**gsta.2 (Glutathione S-transferase), Danio rerio**

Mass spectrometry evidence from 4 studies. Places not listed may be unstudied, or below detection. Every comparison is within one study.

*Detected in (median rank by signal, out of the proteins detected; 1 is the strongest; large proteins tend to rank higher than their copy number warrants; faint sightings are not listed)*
  embryo  rank 520 of 1500 (1 study)
  gut  rank 330 of 480 (1 study)
  eye  rank 1900 of 2700 (1 study)
  larva  rank 2900 of 6000 (1 study)